Title: UNK RING finger protein unkempt homolog, Homo sapiens (entries 1 to 157 of 314)

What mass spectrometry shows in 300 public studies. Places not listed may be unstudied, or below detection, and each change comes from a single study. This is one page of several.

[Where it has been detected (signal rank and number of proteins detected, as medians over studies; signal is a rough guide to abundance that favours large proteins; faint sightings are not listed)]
• RCC4 cells	no. 320 of 6300 (1 study)
• K029A cells	no. 1200 of 6600 (1 study)
• iPSC-derived neuronal cells	no. 1500 of 7600 (1 study)
• iPSC-derived retinal pigment epithelium	no. 1800 of 7600 (1 study)
• GSC456 glioblastoma stem cells	no. 1900 of 7000 (1 study)
• KBM-7 cells	no. 2100 of 7500 (1 study)
• DAOY cells	no. 2100 of 7000 (1 study)
• ventricular zone	no. 1400 of 2600 (1 study)
• cortical plate	no. 1400 of 2600 (1 study)
• iPSC-derived neural cells	no. 2500 of 8300 (1 study)
• D283 Med cells	no. 2800 of 9600 (1 study)
• Ewing sarcoma cells	no. 2500 of 7300 (1 study)
• NALM-6 cells	no. 2800 of 8100 (1 study)
• iPSC-derived astrocytes (Homo sapiens with JC polyomavirus)	no. 2700 of 7600 (1 study)
• pluripotent stem cell-derived neurons	no. 2000 of 4100 (1 study)
• CD34+ hematopoietic stem/progenitor cells	no. 2600 of 7000 (1 study)
• MDA-MB-468 cells	no. 3000 of 8800 (2 studies, 2900 to 3100)
• SK-MEL-239 cells	no. 2200 of 4700 (1 study)
• SW620 cells	no. 2900 of 7900 (1 study)
• iPSC-derived cortical neurons	no. 2500 of 5500 (2 studies, 2200 to 2800)
• glioblastoma cells	no. 3100 of 8700 (2 studies, 2100 to 4200)
• AML cells	no. 2800 of 6600 (1 study)
• TEX cells	no. 2900 of 6800 (1 study)
• A-498 cells	no. 3000 of 7400 (1 study)
• memory T cells	no. 2600 of 5500 (1 study)
• neurons	no. 2700 of 5800 (1 study)
• double-positive cells	no. 2700 of 5800 (1 study)
• naive T cells	no. 2600 of 5400 (1 study)
• SW1990 cells	no. 3000 of 7000 (1 study)
• HPAC cells	no. 2800 of 6100 (1 study)
• MEL202 R625G-DEG cells	no. 3300 of 7900 (1 study)
• kidney organoids	no. 2200 of 3500 (1 study)
• RC-K8 cells	no. 3300 of 7800 (1 study)
• cancer cell lines	no. 3200 of 6900 (2 studies, 2100 to 4200)
• LS180 cells	no. 4000 of 11000 (1 study)
• LPS141 cells	no. 3100 of 6600 (1 study)
• JeKo-1 cells	no. 2800 of 5500 (1 study)
• Flp-In T-REx 293 cells	no. 3500 of 8300 (1 study)
• SK-N-BE(2) cells	no. 3100 of 6600 (2 studies)
• differentiated neural progenitor cells	no. 3000 of 5900 (1 study)
• cerebral organoids	no. 3300 of 7500 (3 studies, 1700 to 3800)
• synovial fibroblasts	no. 3000 of 6000 (1 study)
• T-ALL cells	no. 3300 of 7500 (1 study)
• soleus muscle	no. 2900 of 5800 (1 study)
• telencephalic organoids	no. 3000 of 5900 (1 study)
• KCNR cells	no. 3600 of 8700 (1 study)
• HFFF-TERT fibroblasts (Homo sapiens with human cytomegalovirus)	no. 3300 of 7300 (1 study)
• ARPE-19 cells	no. 3600 of 8300 (1 study)
• foreskin fibroblasts	no. 3300 of 7200 (1 study)
• OCI-Ly1 cells	no. 3500 of 7900 (1 study)
• mammary xenograft tumor (Homo sapiens with Mus musculus)	no. 3500 of 8100 (1 study)
• WM239A cells	no. 3300 of 7200 (1 study)
• prefrontal cortex	no. 3700 of 8500 (1 study)
• SH-SY5Y cells	no. 3500 of 8000 (10 studies, middle half 2800 to 3900)
• embryoid bodies	no. 3400 of 7200 (1 study)
• lentoid bodies	no. 3700 of 8700 (1 study)
• MAST109 cells	no. 3700 of 8700 (1 study)
• tumor	no. 3200 of 6200 (1 study)
• HFFF-TERT fibroblasts (Homo sapiens with Human betaherpesvirus 5)	no. 3600 of 7800 (1 study)
• OCI-AML3 cells	no. 2900 of 5200 (2 studies, 2500 to 3300)
• choroid plexus organoids	no. 3200 of 6300 (1 study)
• midbrain organoids	no. 2700 of 4400 (2 studies, 1700 to 3700)
• melanoma	no. 3500 of 7300 (1 study)
• HCT116 cells	no. 3400 of 6700 (13 studies, middle half 2600 to 4000)
• medulloblastoma	no. 3600 of 7700 (2 studies, 2600 to 4600)
• embryonic stem cells	no. 4000 of 9200 (2 studies, 3800 to 4200)
• LM2 cells	no. 3500 of 7100 (1 study)
• SK-OV-3 cells	no. 2600 of 3900 (1 study)
• MCF7 and T47D cells	no. 3600 of 7400 (1 study)
• skin tumor	no. 3400 of 6500 (1 study)
• JJN-3 cells	no. 3900 of 8400 (1 study)
• brain organoids (Homo sapiens with Oropouche virus)	no. 3100 of 5200 (1 study)
• retinal pigment epithelium	no. 3600 of 7100 (1 study)
• SK-MEL-28 cells	no. 4500 of 11000 (1 study)
• lung	no. 4300 of 9800 (2 studies, 4100 to 4400)
• stem cell-derived islets	no. 3000 of 4700 (1 study)
• OCI-AML2 cells	no. 3100 of 5200 (2 studies, 2700 to 3500)
• Jurkat cells	no. 3700 of 7100 (10 studies, middle half 2600 to 4300)
• HFFF2 cells (Homo sapiens with Human betaherpesvirus 5)	no. 3600 of 6800 (1 study)
• MV4-11 cells	no. 3700 of 7400 (3 studies, 3700 to 6100)
• HEK293T cells	no. 3700 of 7300 (15 studies, middle half 3100 to 4100)
• MM.1S cells	no. 3700 of 6900 (4 studies, 3100 to 4300)
• Mono-Mac-6 cells	no. 3400 of 6000 (1 study)
• Kasumi-1 cells	no. 3000 of 4500 (3 studies, 2500 to 3600)
• HEK293 cells	no. 3700 of 7100 (22 studies, middle half 2600 to 4300)
• SaOS-2 cells	no. 3300 of 5400 (2 studies, 2500 to 4100)
• fibroblasts	no. 3800 of 7300 (1 study)
• K562 cells	no. 3900 of 7800 (6 studies, 2800 to 5400)
• Ishikawa cells	no. 3700 of 6800 (1 study)
• mesenchymal stem cells	no. 3900 of 7500 (1 study)
• fibroblasts (Homo sapiens with Murine respirovirus)	no. 3800 of 7300 (1 study)
• peripheral blood mononuclear cells	no. 3600 of 6300 (3 studies, 3100 to 3700)
• A549 cells (Homo sapiens with Influenza A virus)	no. 4200 of 8800 (2 studies, 3000 to 5500)
• CD4+CCR6+ T cells	no. 3200 of 5000 (1 study)
• A549 cells (Homo sapiens with Simian adenovirus Y25 with Severe acute respiratory syndrome coronavirus 2)	no. 3600 of 6400 (1 study)
• bone marrow plasma cells	no. 3500 of 5900 (1 study)
• PL-21 cells	no. 3500 of 5700 (1 study)
• ovarian clear cell carcinoma cells	no. 3600 of 6100 (1 study)
• Mast97 cells	no. 4300 of 8700 (1 study)
• induced neurons	no. 4000 of 7600 (3 studies, 3600 to 5100)
• induced hepatocytes	no. 3500 of 5900 (1 study)
• MIA PaCa-2 cells	no. 3600 of 6100 (1 study)
• MD55A3 cells	no. 4000 of 7700 (1 study)
• HMC3 cells	no. 4200 of 8200 (1 study)
• cortical organoids	no. 3300 of 4900 (3 studies, 2500 to 3300)
• mobilized peripheral blood CD34+ cells	no. 4200 of 8300 (1 study)
• SK-N-BE(2) cells (Homo sapiens with Human alphaherpesvirus 3)	no. 3500 of 5600 (1 study)
• RS4;11 cells	no. 3600 of 5800 (1 study)
• 1321N1 cells	no. 4900 of 11000 (1 study)
• Hep3B2.1-7 cells	no. 3800 of 6600 (1 study)
• SK-N-SH cells (Homo sapiens with Severe acute respiratory syndrome coronavirus 2)	no. 3200 of 4600 (1 study)
• brain	no. 3400 of 5100 (1 study)
• A549 cells	no. 4100 of 7400 (15 studies, middle half 3500 to 4700)
• SW480 cells	no. 4300 of 8200 (2 studies, 3400 to 5200)
• TIG-3 cells	no. 3900 of 6700 (1 study)
• MM6 cells	no. 3700 of 5900 (1 study)
• A549-ACE2 cells (Homo sapiens with Severe acute respiratory syndrome coronavirus 2)	no. 3800 of 6300 (1 study)
• NB1 cells	no. 4400 of 8300 (2 studies, 3500 to 5200)
• MNT-1 cells	no. 3600 of 5800 (2 studies, 2400 to 4800)
• pancreatic neuroendocrine neoplasm	no. 4000 of 7000 (1 study)
• Ewing sarcoma xenograft tumors (Homo sapiens with Mus musculus)	no. 3600 of 5600 (1 study)
• Merkel cell carcinoma xenograft tumor (Homo sapiens with Mus musculus)	no. 5000 of 11000 (1 study)
• neural progenitor cells	no. 3900 of 6500 (2 studies, 3200 to 4600)
• LP-1 cells	no. 4300 of 8100 (1 study)
• SET-2 cells	no. 3700 of 5900 (1 study)
• fibroblasts (Homo sapiens with human cytomegalovirus)	no. 3900 of 6600 (1 study)
• BT-549 cells	no. 4200 of 7500 (1 study)
• OVCAR-8 cells	no. 3700 of 6000 (1 study)
• SNU-C5 cells	no. 4300 of 8000 (1 study)
• HFFF2 cells	no. 3900 of 6700 (1 study)
• HEK293T cells (Homo sapiens with Severe acute respiratory syndrome coronavirus 2)	no. 3500 of 5200 (1 study)
• COR-L24 cells	no. 4500 of 8500 (1 study)
• lymphoma cell lines	no. 4600 of 9100 (1 study)
• ML-2 cells	no. 3700 of 5800 (1 study)
• SIG-M5 cells	no. 3700 of 5800 (1 study)
• U2OS cells	no. 4300 of 7700 (6 studies, 3500 to 6200)
• leukemic stem/progenitor cells	no. 4300 of 7800 (1 study)
• MOLT-4 cells	no. 3600 of 5600 (2 studies, 3300 to 4000)
• monocyte-derived macrophages	no. 3700 of 5700 (1 study)
• MCF-7 cells	no. 4300 of 7800 (9 studies, middle half 3900 to 5000)
• THP-1 cells	no. 3900 of 6400 (3 studies, 3700 to 4000)
• cervical squamous cell carcinoma cells	no. 3900 of 6300 (1 study)
• colon organoids	no. 4300 of 7500 (1 study)
• SNU-C5 cells (Homo sapiens with Escherichia coli)	no. 4700 of 9100 (1 study)
• T cells	no. 3600 of 5400 (1 study)
• AMO-1 cells	no. 3600 of 5300 (1 study)
• A549-ACE2 cells	no. 3900 of 6300 (1 study)
• RKO cells	no. 4000 of 6600 (2 studies, 3100 to 4900)
• bone marrow mesenchymal stromal cells	no. 3800 of 5800 (1 study)
• NCI-H929 cells	no. 4600 of 8500 (1 study)
• anterior lens capsule	no. 3700 of 5500 (1 study)
• induced pluripotent stem cells	no. 4300 of 7200 (5 studies, 3800 to 5700)
• UT-7 cells	no. 3800 of 5900 (1 study)
• U937 cells	no. 4100 of 6800 (2 studies, 3900 to 4300)
• microglia	no. 4300 of 7200 (1 study)
• GAMG cells	no. 4200 of 7000 (2 studies, 3300 to 5100)
• mesangial cells	no. 4200 of 6800 (1 study)